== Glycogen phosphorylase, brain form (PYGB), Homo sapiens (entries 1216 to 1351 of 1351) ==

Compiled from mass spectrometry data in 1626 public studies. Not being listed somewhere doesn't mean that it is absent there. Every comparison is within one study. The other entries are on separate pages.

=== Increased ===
doxycycline-induced EWSR1-FLI1 knockdown vs untreated — human RD-ES Ewing sarcoma cells with doxycycline-inducible EWSR1-FLI1 shRNA — 1.6-fold (n=3)
palbociclib 6 days vs 2 days — human RPE1 cells arrested in G1 with palbociclib — 1.4-fold (n=3)
palbociclib alone (enlarged) vs palbociclib plus Torin1 for 6 days — human RPE1 cells arrested in G1 with palbociclib — 1.3-fold (n=3)
6 h recovery vs no recovery after 1.75 mM formaldehyde, wild type — DNA-cross-linked proteins purified (PxP) from human RPE1 cells — 1.9-fold (n=3)
KSFM vs MEM culture medium in RWPE-1 cells — human RWPE-1 benign prostate epithelial cells — 1.5-fold (n=3)
MZ1-resistant vs parental — human SUM159 breast cancer cells — 1.6-fold (n=4)
hypoxia vs normoxia, both at pH 6.4 — human SW1222 colorectal cancer cells — 1.6-fold (n=3)
SW620 vs SW480 cells — human SW620 colorectal adenocarcinoma cells vs human SW480 colorectal adenocarcinoma cells — 1.6-fold (n=3)
PMA-differentiated M0 macrophages vs undifferentiated THP-1 monocytes — PMA-differentiated human THP-1 macrophages vs human THP-1 cells — 1.6-fold (n=3)
U266 EVs vs MM.1s EVs — extracellular vesicles from human U266 multiple myeloma cells vs extracellular vesicles from human MM.1s multiple myeloma cells — 3.1-fold (n=3)
osteoblastic vs osteolytic prostate cancer bone metastasis — decalcified lumbar vertebral cancellous bone from human cadavers — 1.5-fold (n=14)
100 mM ethanol for 48 h vs untreated — human VL-17A cells (HepG2 derivative overexpressing alcohol dehydrogenase and CYP2E1) — 1.5-fold (n=5)
etoposide-resistant WERI-ETOR vs parental WERI-RB1 — human WERI-RB1 retinoblastoma cells — 1.9-fold (n=5)

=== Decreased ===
22Rv1 prostate cancer cells vs benign RWPE-1 cells, both in MEM — human 22Rv1 prostate cancer cells vs human RWPE-1 benign prostate epithelial cells — 3.5-fold (n=3)
thalidomide-degrader-resistant vs parental — human A1847 ovarian cancer cells — 1.5-fold (n=4)
EBV infection (2 days) vs uninfected — primary B cells isolated from human peripheral blood and cultured — 1.5-fold (n=3)
EBV infection (4 days) vs uninfected — primary B cells isolated from human peripheral blood and cultured — 2.1-fold (n=3)
EBV infection (7 days) vs uninfected — primary B cells isolated from human peripheral blood and cultured — 2.1-fold (n=3)
EBV infection (14 days) vs uninfected — primary B cells isolated from human peripheral blood and cultured — 1.7-fold (n=3)
EBV infection (28 days) vs uninfected — primary B cells isolated from human peripheral blood and cultured — 1.6-fold (n=3)
24 h after induction vs uninduced, both DMSO vehicle — chromatin fraction of human BLaER1 cells — 1.7-fold (n=3)
ARDS vs healthy control — sorted CD14++CD16- classical blood monocytes of adults — 3.5-fold (n=4)
7 days storage vs immediate processing, citrate tube — large extracellular vesicles isolated from blood plasma of healthy adults — 4.7-fold (n=3)
BT-549 triple-negative breast cancer cells vs non-tumorigenic MCF-10A cells — human BT-549 breast cancer cells vs human MCF-10A breast epithelial cells — 2.8-fold (n=9)
colorectal adenocarcinoma vs matched benign colonic mucosa — colorectal adenocarcinoma tissue of colorectal cancer patients vs colonic mucosa of colorectal cancer patients — 1.7-fold (n=15)
toxic epidermal necrolysis vs healthy skin — pan-cytokeratin-positive keratinocytes laser-microdissected from FFPE skin biopsies of people — 1.7-fold (n=5)
active eosinophilic esophagitis vs controls without active disease — esophageal biopsies from people — 1.7-fold (n=15)
NAA30 knockout vs wild type — human HAP1 cells — 5.2-fold (n=4)
NAA35 knockout vs wild type — human HAP1 cells — 7.1-fold (n=4)
NAA38 knockout vs wild type — human HAP1 cells — 4.2-fold (n=4)
BRG1 knockout after 8 months vs early time point — human HCT116 colorectal cancer cells — 1.9-fold (n=2)
narciclasine (24 h) vs DMSO — human HMC3 microglial cells — 1.6-fold (n=3)
iPSC 201B7 vs parental dermal fibroblasts — human induced pluripotent stem cells 201B7 vs human dermal fibroblasts HDF1388 in culture — 3-fold (n=3)
aneurysm tissue without thrombus vs control aorta — infrarenal abdominal aorta tissue from human adults — 4.1-fold (n=5)
basal-out suspension culture vs Matrigel culture, both in differentiation medium for 6 days — human jejunal enteroids derived from adult stem cells — 1.6-fold (n=4)
differentiation day 3 (72 h) vs proliferating myoblasts (day -1) — immortalized human KM155C25 skeletal muscle satellite cells — 1.4-fold (n=3)
differentiation day 4 (96 h) vs proliferating myoblasts (day -1) — immortalized human KM155C25 skeletal muscle satellite cells — 1.4-fold (n=3)
hepatocellular carcinoma tumor vs adjacent non-tumorous liver — immune cell-depleted cell pellets (tumor, hepatocyte and stromal cells) from liver tissue of patients with hepatocellular carcinoma — 1.6-fold (n=29)
squamous cell carcinoma vs adenocarcinoma — early-stage non-small cell lung cancer tumours — 1.5-fold (n=32)
large cell carcinoma vs adenocarcinoma — early-stage non-small cell lung cancer tumours — 1.5-fold (n=22)
large cell neuroendocrine carcinoma vs adenocarcinoma — early-stage non-small cell lung cancer tumours — 1.5-fold (n=10)
TGF-β1 (10 days) vs untreated — human MCF10A cells — 1.7-fold (n=2)
MDA-MB-231 triple-negative breast cancer cells vs non-tumorigenic MCF-10A cells — human MDA-MB-231 breast cancer cells vs human MCF-10A breast epithelial cells — 2.1-fold (n=9)
CAF-induced MDSC vs immature dendritic cells — monocyte-derived myeloid cells from healthy human blood donors — 1.5-fold (n=3)
DNMT3L knockout vs wild type — chromatin-enriched fraction of human H9 naive pluripotent stem cells — 1.5-fold (n=3)
500 nM brequinar (7 days) vs DMSO — human PaTu-8902 pancreatic cancer cells — 1.4-fold (n=3)
long-term zinc treatment vs untreated — human PC-3 prostate cancer cells — 2.6-fold (n=3)
7 days after wounding vs 1 day after wounding — full-thickness skin biopsies from leg wounds of healthy older adults — 1.4-fold (n=14)
periprosthetic joint infection vs non-infectious arthroplasty failure — sonicate fluid from arthroplasty components removed at revision surgery from people — 2.3-fold (n=24)
chronic vs acute stimulation at day 8 — in vitro stimulated primary human T cells — 1.8-fold (n=3)
TNF plus cycloheximide (24 h) vs before treatment — culture supernatant of human THP-1 cells — 2.8-fold (n=4)
M1 polarisation (IFN-γ and LPS) vs unpolarised M0 — serum-free conditioned medium from PMA-differentiated human THP-1 macrophages — 1.9-fold (n=3)
squamous cell carcinoma vs basal cell carcinoma — tumour interstitial fluid from human skin tumour biopsies — 7.8-fold (n=7)
CPSF6 knockdown vs non-silencing control, both at 37 °C — human U-2 OS osteosarcoma cells — 1.6-fold (n=4)
CPSF6 knockdown vs non-silencing control, both at 39 °C — human U-2 OS osteosarcoma cells — 1.5-fold (n=4)
TBXT-inhibiting DARPin D4 vs control DARPin E3_5, both with non-targeting sgRNA — human UM-Chor1 chordoma cells expressing Cas9 — 1.9-fold (n=3)
TBXT-inhibiting DARPin D4 vs control DARPin E3_5, both with IGFBP3 knockout — human UM-Chor1 chordoma cells expressing Cas9 — 1.6-fold (n=3)

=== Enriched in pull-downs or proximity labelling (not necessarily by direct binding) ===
nanoparticle set B enrichment vs no nanoparticles — human cerebrospinal fluid peptides in the flow-through of mixed-mode anion exchange glycopeptide enrichment — quantified only in Nanoparticle B (n=2)
PIH1D1 BioID vs EGFP BioID, with FBS — streptavidin pull-downs of BioID-labelled proteins from human Flp-In T-REx 293 cells — 3.2-fold (n=3)
RPAP3 BioID vs EGFP BioID, with FBS — streptavidin pull-downs of BioID-labelled proteins from human Flp-In T-REx 293 cells — 2.4-fold (n=3)
RPAP3 BioID vs EGFP BioID, starvation — streptavidin pull-downs of BioID-labelled proteins from human Flp-In T-REx 293 cells — 2-fold (n=3)
UXT BioID vs EGFP BioID, with FBS — streptavidin pull-downs of BioID-labelled proteins from human Flp-In T-REx 293 cells — 2.8-fold (n=3)
PP1alpha pull-down vs GFP alone — Strep-Tactin pull-downs from human HEK293 Flp-In T-REx cells stably expressing Strep-HA tagged bait proteins — quantified only in PP1alpha bait (n=3)
APEX-ABCC4 vs knockout cells without APEX construct, DMSO-treated — streptavidin pull-downs of APEX-ABCC4 proximity labeling in ABCC4-knockout HEK293 cells — quantified only in ABCC4 DMSO (n=2)
anti-menin IP vs beads without antibody — anti-menin immunoprecipitation from human Hs 578T cells — 3.4-fold (n=3)
CP110 pull-down vs no-antibody control — centrosome-bait immunoprecipitates from iPSC-derived human neurons (day 40) — quantified only in CP110 (n=4)
EV RNA-tagged pull-down vs control, 5 h co-incubation — RNA-binding protein pull-downs from human Jurkat T cells co-incubated with EVs from RBE cells — 36-fold (n=3)
StcE E447D pull-down vs unenriched lysate — StcE E447D mucin pull-downs from human K562 leukemia cell lysate vs human K562 leukemia cell lysate — 13-fold (n=3)
BirA-TAZ pull-down vs BirA empty — streptavidin BioID pull-downs from human LX-2 hepatic stellate cells — quantified only in BirA-TAZ (n=3)
G3BP1-APEX vs NES-APEX pull-down, both with DMSO and arsenate stress — streptavidin pull-downs of APEX-biotinylated proteins from tetracycline-induced human U2OS cells under sodium arsenate stress — 2-fold (n=3)
G3BP1-APEX vs NES-APEX pull-down, both with QUMA-1 and arsenate stress — streptavidin pull-downs of APEX-biotinylated proteins from tetracycline-induced human U2OS cells under sodium arsenate stress — 2.2-fold (n=4)

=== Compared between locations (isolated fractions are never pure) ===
primary adipocytes vs stromal vascular fraction — Homo sapiens — 3.9-fold higher (n=7)
anion exchange early peak vs protein extract — guanidine-HCl extracts of thoracic aortic aneurysm tissue from patients — 1.9-fold lower (n=3)
anion exchange late peak vs early peak — guanidine-HCl extracts of thoracic aortic aneurysm tissue from patients — 1.7-fold higher (n=3)
P1 subpopulation vs unfractionated bulk sEVs — Homo sapiens cardiac progenitor cells extracellular vesicles — 2.3-fold lower (n=4)
P1 vs P2 subpopulation — small extracellular vesicles from human cardiac progenitor cell cultures, SEC-separated — 1.6-fold lower (n=4)
MAIT cells vs non-MAIT CD8+ T cells — FACS-sorted T cell populations from peripheral blood of healthy adult volunteers — 1.8-fold lower (n=3)
nucleus vs cytosol, resting cells — Homo sapiens CD4+ T cells — 3.9-fold lower (n=3)
membrane/organelle fraction vs cytosol, resting cells — Homo sapiens CD4+ T cells — 3.6-fold lower (n=3)
CD8+ T cells vs B cells — Homo sapiens — 1.7-fold higher (n=4)
isolated cerebral vessels vs bulk cortical tissue — cortical brain tissue of healthy adult humans — 2.6-fold lower (n=4)
cortical plate vs ventricular zone — microdissected layers of human developing neocortex — 2.1-fold higher (n=4, technical repeats)
nucleus vs cytoplasm in mock-infected cells — Homo sapiens cultured cells — 18-fold lower (n=4)
cultured fibroblasts vs cultured keratinocytes — Homo sapiens — 5.1-fold lower (n=5)
supermeres vs extracellular vesicle pellet, 3D culture — conditioned medium of human DiFi colorectal cancer cells — 3-fold lower (n=3)
embryonic stem cells vs foreskin fibroblasts — Homo sapiens — 2.3-fold lower (n=3)
FOXJ1-positive vs FOXJ1-negative epithelium — laser-microdissected epithelial cells from human fallopian tube lesions and high-grade serous carcinoma — 1.6-fold higher (n=25)
fibroblasts vs embryonic stem cells — Homo sapiens — 2.8-fold higher (n=3)
fibroblasts vs iPSCs — Homo sapiens — 2-fold higher (n=3)
foreskin fibroblasts vs H9 embryonic stem cells — Homo sapiens — 1.4-fold higher (n=3)
foreskin fibroblasts vs HS980 embryonic stem cells — Homo sapiens — 1.5-fold higher (n=3)
nuclear vs cytoplasmic fraction, mock-infected — Homo sapiens foreskin fibroblasts — 7-fold lower (n=3)
plasma membrane vs crude membrane in HBMEC/ciB cells — Homo sapiens HBMEC/ciB cells — 1.8-fold lower (n=3)
immortalized HCMEC/D3 cells vs primary HBMVEC — Homo sapiens — 2.8-fold higher (n=3)
HCT116 vs HCT15 cells, both with BSA vehicle — Homo sapiens — 2.8-fold higher (n=6)
nuclear fraction vs cytoplasmic fraction — Homo sapiens HEK293F cells — 5.1-fold lower (n=4)
microsomes vs cell lysate — human HEK293T cells expressing cleavable epitope-tagged SEC61b — 1.4-fold higher (n=3)
HT-29 cells vs iPSCs — Homo sapiens — 5.4-fold higher (n=3)
Huh-7 Lunet hepatoma cells vs HEK293 cells — Homo sapiens — 1.7-fold higher (n=4)
HUVECs vs iPSCs — Homo sapiens — 3.2-fold higher (n=3)
hiPS cells vs HEK293 cells, both carrying inducible KRAB-dCas9 — Homo sapiens — 2.5-fold higher (n=3)
KURAMOCHI vs OVSAHO cells — Homo sapiens — 2-fold lower (n=6)
KURAMOCHI vs CAOV3 cells — Homo sapiens — 1.6-fold lower (n=6)
CD44-negative GLAST-negative oligodendrocyte-like cells vs CD44-positive GLAST-positive astrocyte-like cells — sorted cells of the IDH1-mutant astrocytoma-derived line LGG275 after growth factor withdrawal — 1.8-fold lower (n=3)
liver sinusoidal endothelial cells vs hepatocytes — Homo sapiens — 2.4-fold higher (n=3)
blood vessels vs alveoli — laser-microdissected formalin-fixed paraffin-embedded lung sections from people with idiopathic pulmonary fibrosis — 4.5-fold higher (n=3)
MCF-7 vs HEK293 cells — Homo sapiens — 4.8-fold higher (n=3)
MoVes vs small EVs — extracellular vesicles from human MDA-MB-231 breast cancer cells — 2-fold lower (n=3)
monocytes vs CD8+ T cells — Homo sapiens — 1.9-fold lower (n=4)
nucleus vs whole cell input — human neural stem cells — 3.2-fold lower (n=4)
nucleus vs cytosol — human neural stem cells — 4.6-fold lower (n=4)
hSYN1::dTomato+ neurons vs SOX2::EGFP+ progenitors at day 40 — Homo sapiens — 1.4-fold higher (n=3)
stroma vs tumor epithelium — Homo sapiens — 1.6-fold lower (n=15)
PC3 vs 22RV1 cells, both vehicle controls in full medium — Homo sapiens — 6-fold higher (n=2)
large EVs vs small EVs, both from non-demented controls — Homo sapiens prefrontal cortex — 11-fold higher (n=3, technical repeats)
type II vs type I fibers, before training — Homo sapiens skeletal muscle — 1.6-fold higher (n=12)
tumor cell compartment vs stroma compartment, primary tumor — Homo sapiens — 2.7-fold higher (n=12)
spinal cord vs cerebral cortex — formalin-fixed paraffin-embedded mid-gestation human fetal brain tissue (14-16 gestational weeks) — 2.2-fold higher (n=6)
small membrane-bound remnants vs cell lysate — human SW480 colorectal cancer cells — 2.6-fold higher (n=3)
large extracellular vesicles vs cell lysate — human SW620 colorectal cancer cells — 1.9-fold higher (n=3)
small membrane-bound remnants vs cell lysate — human SW620 colorectal cancer cells — 2.7-fold higher (n=3)
whole adipose tissue vs stromal vascular fraction — Homo sapiens — 2.5-fold higher (n=7)

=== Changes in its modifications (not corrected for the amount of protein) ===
K316 acetylation (P11216): HDAC2 knockout with catalytically inactive HDAC2 vs wild type — human HAP1 cells — 1.7-fold lower (n=3)
K370 acetylation (P11216): catalytically inactive HDAC2 transgene vs wild type — human HAP1 cells — 1.6-fold lower (n=3)
K370 acetylation (P11216): HDAC2 knockout with catalytically inactive HDAC2 vs wild type — human HAP1 cells — 1.9-fold lower (n=3)
K370 acetylation (P11216): HDAC3 knockout with catalytically inactive HDAC3 vs wild type — human HAP1 cells — 1.6-fold lower (n=3)
K811 acetylation (P11216): catalytically inactive HDAC2 transgene vs wild type — human HAP1 cells — 1.6-fold lower (n=3)
K811 acetylation (P11216): HDAC2 knockout with catalytically inactive HDAC2 vs wild type — human HAP1 cells — 1.6-fold lower (n=3)
K811 acetylation (P11216): HDAC3 knockout with catalytically inactive HDAC3 vs wild type — human HAP1 cells — 1.4-fold lower (n=3)
S8 phosphorylation (P11216): MRTX1257 (24 h) vs DMSO — human MIA PaCa-2 pancreatic cancer cells — 1.6-fold lower (n=4)
S8 phosphorylation (P11216): vvDD-IL2 vaccinia virus infection vs mock — human PANC-1 pancreatic carcinoma cells — 1.5-fold lower (n=4)
S8 phosphorylation (P11216): USP7 inhibitor (2 h) vs untreated — human retinal pigment epithelial cells — 1.8-fold higher (n=3)
S8 phosphorylation (P11216): USP7 inhibitor (4 h) vs untreated — human retinal pigment epithelial cells — 1.7-fold higher (n=2)
S8 phosphorylation (P11216): okadaic acid vs untreated — human retinal pigment epithelial cells — 1.4-fold higher (n=3)
S8 phosphorylation (P11216): LB-100 (4 µM, 12 h) vs untreated — human SW-480 colorectal adenocarcinoma cells — 3.3-fold higher (n=4)
Y473 phosphotyrosine (P11216): ETC-159 (56 h) vs vehicle — orthotopic xenograft tumours of human HPAF-II pancreatic cancer cells in NSG mice — 2.2-fold higher (n=5)